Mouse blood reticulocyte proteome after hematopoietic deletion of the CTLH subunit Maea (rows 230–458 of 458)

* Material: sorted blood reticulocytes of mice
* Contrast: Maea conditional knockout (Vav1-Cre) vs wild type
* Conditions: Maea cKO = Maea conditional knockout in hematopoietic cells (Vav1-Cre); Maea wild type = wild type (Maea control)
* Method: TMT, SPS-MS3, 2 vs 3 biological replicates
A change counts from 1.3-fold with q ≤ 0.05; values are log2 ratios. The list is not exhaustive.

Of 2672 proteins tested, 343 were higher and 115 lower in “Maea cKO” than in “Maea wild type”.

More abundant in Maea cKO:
* Sec23b Protein transport protein Sec23B  +0.9, 2/2 agree
* Nckipsd NCK-interacting protein with SH3 domain  +0.9, 2/2 agree
* Srrt Serrate RNA effector molecule homolog  +0.9, 2/2 agree
* Rfk Riboflavin kinase  +0.9, 2/2 agree
* Gigyf2 GRB10-interacting GYF protein 2  +0.9, 2/2 agree
* Cnot1 CCR4-NOT transcription complex subunit 1  +0.9, 2/2 agree
* Inhca Inhibitor of carbonic anhydrase  +0.9, 2/2 agree
* Zc3hav1 Zinc finger CCCH-type antiviral protein 1  +0.9, 2/2 agree
* Nedd1 Protein NEDD1  +0.9, 2/2 agree
* Lrrfip2 Leucine-rich repeat flightless-interacting protein 2  +0.8, 2/2 agree
* Gart Trifunctional purine biosynthetic protein adenosine-3  +0.8, 2/2 agree
* Ascc2 Activating signal cointegrator 1 complex subunit 2  +0.8, 2/2 agree
* Raf1 RAF proto-oncogene serine/threonine-protein kinase  +0.8, 2/2 agree
* Fry Protein furry homolog  +0.8, 2/2 agree
* Mtmr3 Phosphatidylinositol-3,5-bisphosphate 3-phosphatase MTMR3  +0.8, 2/2 agree
* Gm16286 Predicted gene 16286  +0.8, 2/2 agree
* Nomo1 BOS complex subunit NOMO1  +0.8, 2/2 agree
* Uap1 UDP-N-acetylhexosamine pyrophosphorylase  +0.8, 2/2 agree
* Fmr1 Synaptic functional regulator FMR1  +0.8, 2/2 agree
* Usp10 Ubiquitin carboxyl-terminal hydrolase 10  +0.8, 2/2 agree
* Rcc2 Protein RCC2  +0.8, 2/2 agree
* Smg6 Telomerase-binding protein EST1A  +0.8, 2/2 agree
* Apbb1ip Amyloid beta A4 precursor protein-binding family B member 1-interacting protein  +0.8, 2/2 agree
* Arhgap21 Rho GTPase-activating protein 21  +0.8, 2/2 agree
* Agap3 Arf-GAP with GTPase, ANK repeat and PH domain-containing protein 3  +0.8, 2/2 agree
* Erap1 Endoplasmic reticulum aminopeptidase 1  +0.8, 2/2 agree
* Rabl6 Rab-like protein 6  +0.8, 2/2 agree
* Agfg1 Arf-GAP domain and FG repeat-containing protein 1  +0.8, 2/2 agree
* Cherp Calcium homeostasis endoplasmic reticulum protein  +0.8, 2/2 agree
* Ncapd2 Condensin complex subunit 1  +0.8, 2/2 agree
* Zc3h7b Zinc finger CCCH type-containing 7B  +0.8, 2/2 agree
* Sec13 Protein SEC13 homolog  +0.8, 2/2 agree
* Larp4b La-related protein 4B  +0.8, 2/2 agree
* Dnajc3 DnaJ homolog subfamily C member 3  +0.8, 2/2 agree
* Smn1 Survival motor neuron protein  +0.8, 2/2 agree
* Cnot3 CCR4-NOT transcription complex subunit 3  +0.8, 2/2 agree
* Acap2 Arf-GAP with coiled-coil, ANK repeat and PH domain-containing protein 2  +0.8, 2/2 agree
* Cnot10 CCR4-NOT transcription complex subunit 10  +0.8, 2/2 agree
* Naa30 N-alpha-acetyltransferase 30  +0.8, 2/2 agree
* Cnot7 CCR4-NOT transcription complex subunit 7  +0.8, 2/2 agree
* Strip1 Striatin-interacting protein 1  +0.8, 2/2 agree
* Stk26 Serine/threonine-protein kinase 26  +0.8, 2/2 agree
* Pabpc1 Polyadenylate-binding protein 1  +0.8, 2/2 agree
* Tradd Tumor necrosis factor receptor type 1-associated DEATH domain protein  +0.7, 2/2 agree
* Ncapg Non-SMC condensin I complex, subunit G  +0.7, 2/2 agree
* Tex2 Testis-expressed protein 2  +0.7, 2/2 agree
* Ssr3 Translocon-associated protein subunit gamma  +0.7, 2/2 agree
* Dnajb11 DnaJ homolog subfamily B member 11  +0.7, 2/2 agree
* Rcn2 Reticulocalbin-2  +0.7, 2/2 agree
* Camsap1 Calmodulin-regulated spectrin-associated protein 1  +0.7, 2/2 agree
* Itsn2 Intersectin-2  +0.7, 2/2 agree
* Stam2 Signal transducing adapter molecule 2  +0.7, 2/2 agree
* Arhgap45 Rho GTPase-activating protein 45  +0.7, 2/2 agree
* Arhgap17 Rho GTPase-activating protein 17  +0.7, 2/2 agree
* Arfgef2 Brefeldin A-inhibited guanine nucleotide-exchange protein 2  +0.7, 2/2 agree
* Mark3 Non-specific serine/threonine protein kinase  +0.7, 2/2 agree
* Usp8 Ubiquitin carboxyl-terminal hydrolase 8  +0.7, 2/2 agree
* Sf1 Splicing factor 1  +0.7, 2/2 agree
* Ncaph Condensin complex subunit 2  +0.7, 2/2 agree
* Naa35 N-alpha-acetyltransferase 35, NatC auxiliary subunit  +0.7, 2/2 agree
* Kif2c Kinesin-like protein KIF2C  +0.7, 2/2 agree
* Ankrd17 Ankyrin repeat domain-containing protein 17  +0.7, 2/2 agree
* Pla2g4c Cytosolic phospholipase A2 gamma  +0.7, 2/2 agree
* Celf2 CUGBP Elav-like family member 2  +0.7, 2/2 agree
* Acin1 Apoptotic chromatin condensation inducer in the nucleus  +0.7, 2/2 agree
* Msi2 RNA-binding protein Musashi homolog 2  +0.7, 2/2 agree
* Por NADPH--cytochrome P450 reductase  +0.7, 2/2 agree
* Ppfia1 Ppfia1 protein  +0.7, 2/2 agree
* Celf1 CUGBP Elav-like family member 1  +0.7, 2/2 agree
* Setd3 Actin-histidine N-methyltransferase  +0.7, 2/2 agree
* Phlpp2 PH domain leucine-rich repeat-containing protein phosphatase 2  +0.7, 2/2 agree
* Snx27 Sorting nexin-27  +0.7, 2/2 agree
* Uvrag UV radiation resistance-associated protein  +0.7, 2/2 agree
* Seh1l Nucleoporin SEH1  +0.7, 2/2 agree
* Cyfip1 Cytoplasmic FMR1-interacting protein 1  +0.7, 2/2 agree
* Hnrnpa3 Heterogeneous nuclear ribonucleoprotein A3  +0.7, 2/2 agree
* Hnrnpa1 Helix-destabilizing protein  +0.7, 2/2 agree
* Edc4 Enhancer of mRNA-decapping protein 4  +0.7, 2/2 agree
* Smap1 Stromal membrane-associated protein 1  +0.7, 2/2 agree
* Strn3 Striatin-3  +0.7, 2/2 agree
* Hnrnpdl Heterogeneous nuclear ribonucleoprotein D-like  +0.6, 2/2 agree
* Sec23a Protein transport protein Sec23A  +0.6, 2/2 agree
* Slc7a5 Large neutral amino acids transporter small subunit 1  +0.6, 2/2 agree
* Hnrnpa2b1 Heterogeneous nuclear ribonucleoproteins A2/B1  +0.6, 2/2 agree
* Ddx19a ATP-dependent RNA helicase DDX19A  +0.6, 2/2 agree
* Eif4g2 Eukaryotic translation initiation factor 4 gamma 2  +0.6, 2/2 agree
* Ptbp3 Polypyrimidine tract-binding protein 3  +0.6, 2/2 agree
* Pcyt2 Ethanolamine-phosphate cytidylyltransferase  +0.6, 2/2 agree
* Smc4 Structural maintenance of chromosomes protein 4  +0.6, 2/2 agree
* Efhd2 EF-hand domain-containing protein D2  +0.6, 2/2 agree
* Scyl2 SCY1-like protein 2  +0.6, 2/2 agree
* Smg7 Nonsense-mediated mRNA decay factor SMG7  +0.6, 2/2 agree
* Tax1bp1 Tax1-binding protein 1 homolog  +0.6, 2/2 agree
* Hnrnpab Heterogeneous nuclear ribonucleoprotein A/B  +0.6, 2/2 agree
* Mthfr Methylenetetrahydrofolate reductase  +0.6, 2/2 agree
* Nudt3 Diphosphoinositol polyphosphate phosphohydrolase 1  +0.6, 2/2 agree
* Mcm4 DNA replication licensing factor MCM4  +0.6, 2/2 agree
* Atg2b Autophagy-related protein 2 homolog B  +0.6, 2/2 agree
* Samsn1 SAM domain-containing protein SAMSN-1  +0.6, 2/2 agree
* Lsm14a Protein LSM14 homolog A  +0.6, 2/2 agree
* Wdr62 WD repeat-containing protein 62  +0.6, 2/2 agree
* Umps Uridine 5'-monophosphate synthase  +0.6, 2/2 agree
* Upf2 Regulator of nonsense transcripts 2  +0.6, 2/2 agree
* Eef2k Eukaryotic elongation factor 2 kinase  +0.6, 2/2 agree
* Pdlim5 PDZ and LIM domain protein 5  +0.6, 2/2 agree
* Fabp5 Fatty acid-binding protein 5  +0.6, 2/2 agree
* Trip12 E3 ubiquitin-protein ligase TRIP12  +0.6, 2/2 agree
* N4bp2 NEDD4-binding protein 2  +0.6, 2/2 agree
* Cnot4 CCR4-NOT transcription complex subunit 4  +0.6, 2/2 agree
* Osbpl1a Oxysterol-binding protein-related protein 1  +0.6, 2/2 agree
* Ddx39b Spliceosome RNA helicase Ddx39b  +0.6, 2/2 agree
* Gen1 Flap endonuclease GEN homolog 1  +0.6, 2/2 agree
* Podxl Podocalyxin  +0.6, 2/2 agree
* Srprb Signal recognition particle receptor subunit beta  +0.6, 2/2 agree
* Stt3b Dolichyl-diphosphooligosaccharide--protein glycosyltransferase subunit STT3B  +0.6, 2/2 agree
* Mycbp2 E3 ubiquitin-protein ligase MYCBP2  +0.6, 2/2 agree
* Anxa5 Annexin A5  +0.6, 2/2 agree
* Mcm6 DNA replication licensing factor MCM6  +0.6, 2/2 agree
* Calu Calumenin  +0.6, 2/2 agree
* Hsph1 Heat shock protein 105 kDa  +0.6, 2/2 agree
* Nup155 Nuclear pore complex protein Nup155  +0.6, 2/2 agree
* Ergic3 Endoplasmic reticulum-Golgi intermediate compartment protein 3  +0.6, 2/2 agree
* Stk24 Serine/threonine-protein kinase 24  +0.6, 2/2 agree
* Osbpl11 Oxysterol-binding protein  +0.6, 2/2 agree
* Eif4g1 Eukaryotic translation initiation factor 4 gamma 1  +0.6, 2/2 agree
* Pgam1 Phosphoglycerate mutase 1  +0.6, 2/2 agree
* Nudc Nuclear migration protein nudC  +0.6, 2/2 agree
* Tbc1d5 TBC1 domain family member 5  +0.6, 2/2 agree
* Kti12 Protein KTI12 homolog  +0.6, 2/2 agree
* Usp4 Ubiquitin carboxyl-terminal hydrolase 4  +0.6, 2/2 agree
* Srsf6 Serine/arginine-rich splicing factor 6  +0.6, 2/2 agree
* Tmed5 Transmembrane emp24 domain-containing protein 5  +0.6, 2/2 agree
* Birc6 Dual E2 ubiquitin-conjugating enzyme/E3 ubiquitin-protein ligase BIRC6  +0.6, 2/2 agree
* Itsn1 Intersectin-1  +0.6, 2/2 agree
* Klc1 Kinesin light chain  +0.6, 2/2 agree
* Marcksl1 MARCKS-related protein  +0.6, 2/2 agree
* Wasf2 Actin-binding protein WASF2  +0.5, 2/2 agree
* Ssr1 Signal sequence receptor subunit alpha  +0.5, 2/2 agree
* Wnk1 Serine/threonine-protein kinase WNK1  +0.5, 2/2 agree
* Smc2 Structural maintenance of chromosomes protein 2  +0.5, 2/2 agree
* Ganab Neutral alpha-glucosidase AB  +0.5, 2/2 agree
* Rnf214 RING finger protein 214  +0.5, 2/2 agree
* Pabpc4 Polyadenylate-binding protein  +0.5, 2/2 agree
* Ehbp1l1 EH domain-binding protein 1-like protein 1  +0.5, 2/2 agree
* Rrbp1 Ribosome-binding protein 1  +0.5, 2/2 agree
* Sec23ip SEC23-interacting protein  +0.5, 2/2 agree
* Sar1b Small COPII coat GTPase SAR1B  +0.5, 2/2 agree
* Mark2 Serine/threonine-protein kinase MARK2  +0.5, 2/2 agree
* Stt3a Dolichyl-diphosphooligosaccharide--protein glycosyltransferase subunit STT3A  +0.5, 2/2 agree
* Snrnp70 U1 small nuclear ribonucleoprotein 70 kDa  +0.5, 2/2 agree
* Sec31a Protein transport protein Sec31A  +0.5, 2/2 agree
* Arhgef1 Rho guanine nucleotide exchange factor 1  +0.5, 2/2 agree
* Parg Poly(ADP-ribose) glycohydrolase  +0.5, 2/2 agree
* Acbd3 Golgi resident protein GCP60  +0.5, 2/2 agree
* Ascc3 Activating signal cointegrator 1 complex subunit 3  +0.5, 2/2 agree
* Khsrp Far upstream element-binding protein 2  +0.5, 2/2 agree
* Strn Striatin  +0.5, 2/2 agree
* Wwp2 NEDD4-like E3 ubiquitin-protein ligase WWP2  +0.5, 2/2 agree
* Pak2 Serine/threonine-protein kinase PAK 2  +0.5, 2/2 agree
* Pacsin2 Protein kinase C and casein kinase substrate in neurons protein 2  +0.5, 2/2 agree
* Pdcd10 Programmed cell death protein 10  +0.5, 2/2 agree
* Hnrnpa0 Heterogeneous nuclear ribonucleoprotein A0  +0.5, 2/2 agree
* Znfx1 NFX1-type zinc finger-containing protein 1  +0.5, 2/2 agree
* Map3k7 Mitogen-activated protein kinase kinase kinase 7  +0.5, 2/2 agree
* Heatr5b HEAT repeat-containing protein 5B  +0.5, 2/2 agree
* Surf4 Surfeit locus protein 4  +0.5, 2/2 agree
* Pheta2 Sesquipedalian-2  +0.5, 2/2 agree
* Clic1 Chloride intracellular channel protein 1  +0.5, 2/2 agree
* Dmxl1 DmX-like protein 1  +0.5, 2/2 agree
* Clic4 Chloride intracellular channel protein 4  +0.5, 2/2 agree
* Ddx19b RNA helicase  +0.5, 2/2 agree
* Hnrnpk Heterogeneous nuclear ribonucleoprotein K  +0.5, 2/2 agree
* Akap13 A-kinase anchor protein 13  +0.5, 2/2 agree
* Marchf2 E3 ubiquitin-protein ligase MARCHF2  +0.5, 2/2 agree
* Ap3d1 AP-3 complex subunit delta-1  +0.5, 2/2 agree
* Eif4g3 Eukaryotic translation initiation factor 4 gamma 3  +0.5, 2/2 agree
* Osbpl8 Oxysterol-binding protein-related protein 8  +0.5, 2/2 agree
* Chmp7 Charged multivesicular body protein 7  +0.5, 2/2 agree
* Osbpl9 Oxysterol-binding protein  +0.5, 2/2 agree
* Usp24 Ubiquitinyl hydrolase 1  +0.5, 2/2 agree
* Ctse Cathepsin E  +0.5, 2/2 agree
* Tubgcp2 Gamma-tubulin complex component 2  +0.5, 2/2 agree
* P4hb Protein disulfide-isomerase  +0.5, 2/2 agree
* Ttf2 Transcription termination factor 2  +0.5, 2/2 agree
* Tmed2 Transmembrane emp24 domain-containing protein 2  +0.5, 2/2 agree
* Tubg1 Tubulin gamma-1 chain  +0.5, 2/2 agree
* Acly ATP-citrate synthase  +0.5, 2/2 agree
* Dcp1a mRNA-decapping enzyme 1A  +0.5, 2/2 agree
* Tmed7 Transmembrane p24-trafficking protein 7  +0.5, 2/2 agree
* Larp1 La-related protein 1  +0.5, 2/2 agree
* Prrc2a Protein PRRC2A  +0.5, 2/2 agree
* Txnrd1 Thioredoxin reductase 1, cytoplasmic  +0.5, 2/2 agree
* Iqsec1 IQ motif and SEC7 domain-containing protein 1  +0.5, 2/2 agree
* Exosc1 Exosome complex component CSL4  +0.4, 2/2 agree
* Usp15 Ubiquitin carboxyl-terminal hydrolase 15  +0.4, 2/2 agree
* Canx Calnexin  +0.4, 2/2 agree
* Arfgef1 Brefeldin A-inhibited guanine nucleotide-exchange protein 1  +0.4, 2/2 agree
* Nmt1 Glycylpeptide N-tetradecanoyltransferase 1  +0.4, 2/2 agree
* Clint1 Clathrin interactor 1  +0.4, 2/2 agree
* Heatr3 HEAT repeat-containing protein 3  +0.4, 2/2 agree
* Synj1 Phosphoinositide 5-phosphatase  +0.4, 2/2 agree
* Ap1g1 AP-1 complex subunit gamma-1  +0.4, 2/2 agree
* Pfn1 Profilin-1  +0.4, 2/2 agree
* Vasp Vasodilator-stimulated phosphoprotein  +0.4, 2/2 agree
* Pdia6 Protein disulfide-isomerase A6  +0.4, 2/2 agree
* Ada Adenosine deaminase  +0.4, 2/2 agree
* Sec24c Sec24-related gene family, member C (S. cerevisiae)  +0.4, 2/2 agree
* Sox6 Transcription factor SOX-6  +0.4, 2/2 agree
* Naa15 N-alpha-acetyltransferase 15, NatA auxiliary subunit  +0.4, 2/2 agree
* Vps13c Intermembrane lipid transfer protein VPS13C  +0.4, 2/2 agree
* Rbsn Rabenosyn-5  +0.4, 2/2 agree
* Stk3 Serine/threonine-protein kinase 3  +0.4, 2/2 agree
* Cep250 Centrosome-associated protein CEP250  +0.4, 2/2 agree
* Ces2g Carboxylic ester hydrolase  +0.4, 2/2 agree
* Dnajb4 DnaJ homolog subfamily B member 4  +0.4, 2/2 agree
* Ubap1 Ubiquitin-associated protein 1  +0.4, 2/2 agree
* Hyou1 Hypoxia up-regulated protein 1  +0.4, 2/2 agree
* Tut7 Terminal uridylyltransferase 7  +0.4, 2/2 agree
* Ube2j1 Ubiquitin-conjugating enzyme E2 J1  +0.4, 2/2 agree
* Serinc1 Serine incorporator 1  +0.4, 2/2 agree
* Luc7l2 Putative RNA-binding protein Luc7-like 2  +0.4, 2/2 agree
* Rps6ka3 Ribosomal protein S6 kinase alpha-3  +0.4, 2/2 agree
* Pak3 Serine/threonine-protein kinase PAK 3  +0.4, 2/2 agree
* Helb DNA helicase B  +0.4, 2/2 agree
* Ppib Peptidyl-prolyl cis-trans isomerase B  +0.4, 2/2 agree
* Hbs1l HBS1-like protein  +0.4, 2/2 agree
* Ap1s1 AP-1 complex subunit sigma-1A  +0.4, 2/2 agree
* Arfgap1 ADP-ribosylation factor GTPase-activating protein 1  +0.4, 2/2 agree

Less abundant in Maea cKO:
* Gapdh Glyceraldehyde-3-phosphate dehydrogenase  -0.4, 2/2 agree